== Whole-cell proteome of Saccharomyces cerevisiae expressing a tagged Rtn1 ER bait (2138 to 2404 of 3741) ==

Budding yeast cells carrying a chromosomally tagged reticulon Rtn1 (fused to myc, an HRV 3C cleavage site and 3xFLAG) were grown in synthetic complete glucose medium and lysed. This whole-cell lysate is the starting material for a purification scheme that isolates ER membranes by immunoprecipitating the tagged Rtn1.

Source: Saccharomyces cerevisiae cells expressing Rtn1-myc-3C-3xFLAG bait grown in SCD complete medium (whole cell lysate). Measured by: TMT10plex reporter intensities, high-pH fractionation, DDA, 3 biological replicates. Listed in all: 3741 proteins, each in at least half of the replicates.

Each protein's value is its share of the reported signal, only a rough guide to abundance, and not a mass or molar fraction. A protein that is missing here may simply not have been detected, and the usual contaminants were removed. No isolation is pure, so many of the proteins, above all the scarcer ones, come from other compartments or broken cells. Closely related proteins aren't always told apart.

gene,name,amount (ppm),usual location
AIM46,"Altered inheritance of mitochondria protein 46, mitochondrial",88,mitochondrion
LOS1,Exportin-T,88,nucleus and cytoplasm
ERV41,ER-derived vesicles protein ERV41,88,endoplasmic reticulum and Golgi
FTR1,Plasma membrane iron permease,88,membrane
KCC4,Probable serine/threonine-protein kinase KCC4,88,bud neck
SYF2,Pre-mRNA-splicing factor SYF2,88,nucleus
EXO70,Exocyst complex component EXO70,88,cytoplasmic vesicle and secretory vesicle
TYW3,tRNA wybutosine-synthesizing protein 3,88,
RRP36,rRNA biogenesis protein RRP36,88,nucleus and nucleolus
MCM7,DNA replication licensing factor MCM7,88,cytoplasm and nucleus
ORC2,Origin recognition complex subunit 2,87,nucleus
MNS1,"Endoplasmic reticulum mannosyl-oligosaccharide 1,2-alpha-mannosidase",87,endoplasmic reticulum
PPX1,Polyphosphatase,87,
YND1,Golgi apyrase,87,Golgi and membrane
PHO4,Phosphate system positive regulatory protein PHO4,87,cytoplasm and nucleus
CPT1,Cholinephosphotransferase 1,87,microsome membrane and endoplasmic reticulum
AIF1,Apoptosis-inducing factor 1,87,mitochondrion and nucleus
MRP4,Small ribosomal subunit protein uS2m,87,mitochondrion
MIC27,MICOS complex subunit MIC27,86,mitochondrion
ITR1,Myo-inositol transporter 1,86,cell membrane
MNN10,"Probable alpha-1,6-mannosyltransferase MNN10",86,endoplasmic reticulum and Golgi
MET4,Transcriptional activator of sulfur metabolism MET4,86,nucleus
NCA2,Nuclear control of ATPase protein 2,86,mitochondrion
BAP2,Leu/Val/Ile amino-acid permease,86,cell membrane
AIM3,Altered inheritance of mitochondria protein 3,86,membrane raft
QCR7,"Cytochrome b-c1 complex subunit 7, mitochondrial",86,mitochondrion
YBR126W-A,Uncharacterized protein YBR126W-A,86,endoplasmic reticulum and membrane
PAH1,Phosphatidic acid phosphohydrolase 1,86,cytoplasm and nucleus
PIB2,Glutamine sensor PIB2,86,vacuole
YEH2,Sterol esterase 2,86,cell membrane
STB3,Protein STB3,86,cytoplasm
ALG9,"Alpha-1,2-mannosyltransferase ALG9",86,endoplasmic reticulum
KAP104,Importin subunit beta-2,86,cytoplasm and nucleus
YRO2,Protein YRO2,86,membrane
LAM6,Membrane-anchored lipid-binding protein LAM6,86,endoplasmic reticulum
MSC6,"Meiotic sister-chromatid recombination protein 6, mitochondrial",86,mitochondrion
SLU7,Pre-mRNA-splicing factor SLU7,86,nucleus
RET1,DNA-directed RNA polymerase III subunit RPC2,85,nucleus
AAT1,"Aspartate aminotransferase, mitochondrial",85,mitochondrion
MCP2,ABC1 family protein MCP2,85,mitochondrion
YCR051W,Ankyrin repeat-containing protein YCR051W,85,
PEP3,Vacuolar membrane protein PEP3,85,vacuole
MUK1,Protein MUK1,85,cytoplasm
PKR1,V-type ATPase assembly factor PKR1,85,endoplasmic reticulum
PAP2,Poly(A) RNA polymerase protein 2,85,nucleus
DSL1,Protein transport protein DSL1,85,endoplasmic reticulum
SPC2,Signal peptidase complex subunit 2,85,endoplasmic reticulum
UFD4,Ubiquitin fusion degradation protein 4,84,
SMF3,Iron transporter SMF3,84,vacuole and endoplasmic reticulum
HDA3,HDA1 complex subunit 3,84,nucleus
RFC5,Replication factor C subunit 5,84,nucleus
TOF1,Topoisomerase 1-associated factor 1,84,nucleus
RRP42,Exosome complex component RRP42,84,cytoplasm and nucleus
RAD5,DNA repair protein RAD5,84,cytoplasm and nucleus
ALG2,"Alpha-1,3/1,6-mannosyltransferase ALG2",84,endoplasmic reticulum
STE24,CAAX prenyl protease 1,84,endoplasmic reticulum
ERG4,Delta(24(24(1)))-sterol reductase ERG4,84,endoplasmic reticulum
HAT1,Histone acetyltransferase type B catalytic subunit,84,cytoplasm and nucleus
SNU114,Pre-mRNA-splicing factor SNU114,83,nucleus
ERG29,Ergosterol biosynthesis protein 29,83,endoplasmic reticulum
RUB1,NEDD8-like protein RUB1,83,
PSP1,Protein PSP1,83,cytoplasm and mitochondrion
NSG2,Protein NSG2,83,endoplasmic reticulum
PHO5,Repressible acid phosphatase,83,secreted
SWA2,Auxilin-like clathrin uncoating factor SWA2,83,cytoplasm and endoplasmic reticulum
VPS3,Vacuolar protein sorting-associated protein 3,82,cytoplasm
TFC3,Transcription factor tau 138 kDa subunit,82,nucleus and mitochondrion
YCR090C,UPF0587 protein YCR090C,82,
SCS7,Ceramide very long chain fatty acid hydroxylase SCS7,82,endoplasmic reticulum
MRPL16,Large ribosomal subunit protein uL16m,82,mitochondrion
AGP1,General amino acid permease AGP1,82,cell membrane
PNP1,Purine nucleoside phosphorylase,82,
DRN1,CWF19-like protein DRN1,82,nucleus and cytoplasm
TRM5,tRNA (guanine(37)-N(1))-methyltransferase,82,mitochondrion and nucleus
MTC4,Maintenance of telomere capping protein 4,82,membrane and cytoplasm
PRK1,Actin-regulating kinase PRK1,82,cytoplasm and cytoskeleton
SIP5,Protein SIP5,82,cytoplasm
SXM1,Importin beta SMX1,82,cytoplasm and nucleus
LIP5,"Lipoyl synthase, mitochondrial",82,mitochondrion
OST1,Dolichyl-diphosphooligosaccharide--protein glycosyltransferase subunit 1,82,endoplasmic reticulum
TAH11,Cell division cycle protein CDT1,82,cytoplasm and nucleus
YCK1,Casein kinase I homolog 1,81,cell membrane and mitochondrion
COQ9,"Ubiquinone biosynthesis protein COQ9, mitochondrial",81,mitochondrion
TLG2,t-SNARE affecting a late Golgi compartment protein 2,81,Golgi and endosome membrane
MPD1,Protein disulfide-isomerase MPD1,81,endoplasmic reticulum
MRPL11,Large ribosomal subunit protein uL10m,81,mitochondrion
YGL117W,Uncharacterized protein YGL117W,81,
CBP2,Cytochrome B pre-mRNA-processing protein 2,81,mitochondrion
TAF14,Transcription initiation factor TFIID subunit 14,81,nucleus
RPL9B,Large ribosomal subunit protein uL6B,81,cytoplasm
ATF2,Alcohol O-acetyltransferase 2,81,lipid droplet and endoplasmic reticulum
MLH1,DNA mismatch repair protein MLH1,81,nucleus
FSH3,Family of serine hydrolases 3,81,
DSD1,D-serine dehydratase,81,
STR3,Cystathionine beta-lyase,80,cytoplasm and nucleus
OSH3,Oxysterol-binding protein homolog 3,80,cytoplasm and endoplasmic reticulum
VPS8,Vacuolar protein sorting-associated protein 8,80,Golgi
SEC39,Protein transport protein SEC39,80,endoplasmic reticulum
GIS1,Transcriptional activator/repressor GIS1,80,nucleus
SAK1,SNF1-activating kinase 1,80,cytoplasm
DUO1,DASH complex subunit DUO1,80,nucleus and cytoplasm
MBA1,"Inner membrane mitoribosome receptor MBA1, mitochondrial",80,mitochondrion
RRP4,Exosome complex component RRP4,80,cytoplasm and nucleus
RRP40,Exosome complex component RRP40,79,cytoplasm and nucleus
POL31,DNA polymerase delta small subunit,79,nucleus
HAL9,Halotolerance protein 9,79,cytoplasm and nucleus
NCE102,Non-classical export protein 2,79,cell membrane
TED1,Protein TED1,79,endoplasmic reticulum
OSW7,Outer spore wall protein 7,79,
GTT3,Glutathione transferase 3,79,nucleus
SBH1,Protein transport protein SBH1,79,endoplasmic reticulum
AIM6,Altered inheritance of mitochondria protein 6,79,
EXG1,"Glucan 1,3-beta-glucosidase I/II",79,secreted and cell wall
SOL2,6-phosphogluconolactonase-like protein 2,79,cytoplasm
RMT2,Protein arginine N-methyltransferase 2,79,cytoplasm and nucleus
ATP12,"Protein ATP12, mitochondrial",79,mitochondrion
MRPL35,Large ribosomal subunit protein mL38,79,mitochondrion
TOA2,Transcription initiation factor IIA subunit 2,78,cytoplasm and nucleus
ABD1,mRNA cap guanine-N(7) methyltransferase,78,nucleus
SCC4,MAU2 chromatid cohesion factor homolog,78,nucleus
CBP6,Cytochrome B pre-mRNA-processing protein 6,78,mitochondrion
SWP1,Dolichyl-diphosphooligosaccharide--protein glycosyltransferase subunit SWP1,78,endoplasmic reticulum
SNT1,Probable DNA-binding protein SNT1,78,nucleus
OTU2,OTU domain-containing protein 2,78,
ADD66,Proteasome assembly chaperone 2,78,cytoplasm
IOC3,ISWI one complex protein 3,78,nucleus
FUI1,Uridine permease,78,membrane
HIP1,Histidine permease,78,membrane
ENB1,Siderophore iron transporter ENB1,77,endosome membrane
SWP82,SWI/SNF global transcription activator complex subunit SWP82,77,nucleus
VTC5,Vacuole transporter chaperone complex subunit 5,77,vacuole
TMA16,Translation machinery-associated protein 16,77,nucleus
SMM1,tRNA-dihydrouridine(20) synthase [NAD(P)+],77,cytoplasm and nucleus
MMS1,E3 ubiquitin-protein ligase linker protein MMS1,77,nucleus
ASK10,Activator of SKN7 protein 10,77,cytoplasm
RNQ1,[PIN+] prion protein RNQ1,77,cytoplasm and nucleus
ERV29,ER-derived vesicles protein ERV29,77,endoplasmic reticulum
YPT10,GTP-binding protein YPT10,77,cell membrane and vesicle
TOM5,Mitochondrial import receptor subunit TOM5,77,mitochondrion
MVP1,Sorting nexin MVP1,77,cytoplasm and endosome membrane
MRPS17,Small ribosomal subunit protein uS17m,77,mitochondrion
YMR209C,Uncharacterized protein YMR209C,76,membrane
CDC42,Cell division control protein 42,76,cell membrane
RAD53,Serine/threonine-protein kinase RAD53,76,nucleus
INP51,"Phosphatidylinositol 4,5-bisphosphate 5-phosphatase INP51",76,cytoplasm and cytoskeleton
BOS1,Protein transport protein BOS1,76,Golgi and endoplasmic reticulum
ASF1,Histone chaperone ASF1,76,nucleus
CUE3,RQC trigger complex subunit CUE3,76,cytoplasm
HOL1,Protein HOL1,76,membrane
TAF10,SAGA complex/transcription factor TFIID complex subunit TAF10,76,nucleus
SMC6,Structural maintenance of chromosomes protein 6,76,nucleus and chromosome
HSE1,Class E vacuolar protein-sorting machinery protein HSE1,76,endosome membrane
WTM2,Transcriptional modulator WTM2,76,
LTV1,Protein LTV1,76,nucleus and cytoplasm
HIR2,Protein HIR2,76,nucleus and chromosome
DMA1,E3 ubiquitin-protein ligase DMA1,76,cytoplasm
YLL032C,KH domain-containing protein YLL032C,76,cytoplasm
IMP3,U3 small nucleolar ribonucleoprotein protein IMP3,76,nucleus and nucleolus
MRPS8,Small ribosomal subunit protein uS8m,76,mitochondrion
HSV2,SVP1-like protein 2,75,endosome membrane and prevacuolar compartment membrane
GOS1,Golgi SNAP receptor complex member 1,75,Golgi
SFH1,Chromatin structure-remodeling complex subunit SFH1,75,nucleus
GTR1,GTP-binding protein GTR1,75,vacuole
SSF1,Ribosome biogenesis protein SSF1,75,nucleus and nucleolus
LYP1,Lysine-specific permease,75,membrane
SCO2,"Protein SCO2, mitochondrial",75,mitochondrion
SDS24,Protein SDS24,75,cytoplasm
YGR017W,Uncharacterized protein YGR017W,75,
CDC50,Phospholipid-transporting ATPase accessory subunit CDC50,75,Golgi and late endosome membrane
KAE1,tRNA N6-adenosine threonylcarbamoyltransferase,75,cytoplasm and nucleus
PHO84,Inorganic phosphate transporter PHO84,75,cell membrane and vacuole
REX4,RNA exonuclease 4,74,nucleus
RER1,Protein RER1,74,Golgi
VAN1,Mannan polymerase I complex VAN1 subunit,74,endoplasmic reticulum and Golgi
APS3,AP-3 complex subunit sigma,74,Golgi and cytoplasmic vesicle membrane
ALR1,Magnesium transporter ALR1,74,cell membrane
YMC1,Mitochondrial glycine transporter YMC1,74,mitochondrion
TOR2,Serine/threonine-protein kinase TOR2,74,cell membrane and vacuole
SDH8,"Succinate dehydrogenase assembly factor 4, mitochondrial",74,mitochondrion
KAP122,Importin beta-like protein KAP122,74,nucleus
SNC2,Synaptobrevin homolog 2,74,endomembrane system
RSM22,"Ribosome assembly protein RSM22, mitochondrial",73,mitochondrion
TFC7,Transcription factor tau 55 kDa subunit,73,nucleus
CIN8,Kinesin-like protein CIN8,73,cytoplasm and cytoskeleton
SYO1,Synchronized import protein 1,73,cytoplasm and nucleus
YPL247C,WD repeat-containing protein YPL247C,73,cytoplasm and nucleus
SAP185,SIT4-associating protein SAP185,73,
HOS4,Protein HOS4,73,
TFS1,Carboxypeptidase Y inhibitor,73,cytoplasm
ABZ1,Aminodeoxychorismate synthase,73,cytoplasm
MNN4,Mannosyltransferase regulator 4,73,Golgi
OMA1,Mitochondrial metalloendopeptidase OMA1,73,mitochondrion
YMR310C,Putative methyltransferase YMR310C,73,nucleus
SOP4,Protein SOP4,73,endoplasmic reticulum
CWC27,Peptidyl-prolyl isomerase CWC27,73,cytoplasm and nucleus
CTF18,Chromosome transmission fidelity protein 18,73,nucleus
SUC2,Invertase 2,73,cytoplasm and secreted
YIR035C,Uncharacterized oxidoreductase YIR035C,73,
YER010C,4-hydroxy-4-methyl-2-oxoglutarate aldolase,73,
TMA17,Translation machinery-associated protein 17,73,cytoplasm and nucleus
PHO23,Transcriptional regulatory protein PHO23,73,nucleus
TRM2,tRNA (uracil(54)-C(5))-methyltransferase,72,
ALT2,Inactive alanine aminotransferase,72,cytoplasm and nucleus
TFA1,Transcription initiation factor IIE subunit alpha,72,nucleus
MRPL1,Large ribosomal subunit protein uL1m,72,mitochondrion
HEM12,Uroporphyrinogen decarboxylase,72,nucleus and cytoplasm
GDT1,Divalent cation/proton antiporter GDT1,72,Golgi
COX4,"Cytochrome c oxidase subunit 4, mitochondrial",72,mitochondrion
PCL6,PHO85 cyclin-6,72,cytoplasm and nucleus
LRP1,Exosome complex protein LRP1,72,nucleus
RNY1,Ribonuclease T2-like,72,vacuole and cytoplasm
PXL1,Paxillin-like protein 1,72,
MRPL33,Large ribosomal subunit protein uL30m,72,mitochondrion
MRX1,MIOREX complex component 1,72,mitochondrion
GUP1,Membrane-bound O-acyltransferase GUP1,72,cell membrane and endoplasmic reticulum
GPA2,Guanine nucleotide-binding protein alpha-2 subunit,72,cell membrane
TFG2,Transcription initiation factor IIF subunit beta,72,nucleus
HPT1,Hypoxanthine-guanine phosphoribosyltransferase,72,cytoplasm and nucleus
SFT2,Protein transport protein SFT2,71,Golgi
CRM2,Homeostatic regulator of DAG,71,vacuole and mitochondrion
CAT5,"5-demethoxyubiquinone hydroxylase, mitochondrial",71,mitochondrion
HIR3,Histone transcription regulator 3,71,nucleus and chromosome
UBP12,Ubiquitin carboxyl-terminal hydrolase 12,71,
BUD23,18S rRNA (guanine(1575)-N(7))-methyltransferase,71,cytoplasm and nucleus
APN1,Apurinic-apyrimidinic endonuclease 1,71,nucleus
BRN1,Condensin complex subunit 2,71,nucleus and cytoplasm
THP2,THO complex subunit THP2,71,nucleus
YML079W,Uncharacterized protein YML079W,71,
COX12,"Cytochrome c oxidase subunit 12, mitochondrial",71,mitochondrion
MHT1,Homocysteine S-methyltransferase 1,71,cytoplasm
MCY1,Putative mitochondrial cysteine synthase,70,mitochondrion
NUP85,Nucleoporin NUP85,70,nucleus and nuclear pore complex
TOM20,Mitochondrial import receptor subunit TOM20,70,mitochondrion
TFB2,General transcription and DNA repair factor IIH subunit TFB2,70,nucleus
MDL2,"ATP-dependent permease MDL2, mitochondrial",70,mitochondrion
TFC1,Transcription factor tau 95 kDa subunit,70,nucleus
BPL1,Biotin--protein ligase,70,cytoplasm
SPP41,Protein SPP41,70,nucleus
MSL5,Branchpoint-bridging protein,70,nucleus
CNB1,Calcineurin subunit B,70,
MED1,Mediator of RNA polymerase II transcription subunit 1,70,nucleus
DCK1,DOCK-like protein 1,70,cytoplasm and mitochondrion
STB1,Protein STB1,70,cytoplasm and nucleus
FCF1,rRNA-processing protein FCF1,70,nucleus and nucleolus
HPM1,Histidine protein methyltransferase 1,70,cytoplasm and nucleus
JJJ1,J protein JJJ1,69,nucleus
PSR1,Phosphatase PSR1,69,cell membrane
TRS130,Trafficking protein particle complex II-specific subunit 130,69,Golgi
HIF1,HAT1-interacting factor 1,69,nucleus
TAF7,Transcription initiation factor TFIID subunit 7,69,nucleus
ATP16,"ATP synthase subunit delta, mitochondrial",69,mitochondrion
UBC6,Ubiquitin-conjugating enzyme E2 6,69,endoplasmic reticulum
ZDS1,Protein ZDS1,69,cytoplasm
USA1,U1 SNP1-associating protein 1,69,endoplasmic reticulum
ARL1,ADP-ribosylation factor-like protein 1,69,Golgi
BNA4,Kynurenine 3-monooxygenase,69,mitochondrion
MAG1,DNA-3-methyladenine glycosylase,69,nucleus
TRS85,Trafficking protein particle complex III-specific subunit 85,69,preautophagosomal structure
OPI10,Protein OPI10,69,cytoplasm and nucleus
PEP12,Syntaxin PEP12,69,membrane
APM4,AP-2 complex subunit mu,69,membrane and clathrin-coated pit
HCS1,DNA polymerase alpha-associated DNA helicase A,69,cytoplasm and nucleus
RPS30A,Small ribosomal subunit protein eS30A,69,cytoplasm
SBE22,Protein SBE22,69,cytoplasm and Golgi
EXP1,ER export of PMA1 protein 1,69,endoplasmic reticulum and cytoplasmic vesicle
VAM7,Vacuolar morphogenesis protein 7,68,vacuole
UBC9,SUMO-conjugating enzyme UBC9,68,nucleus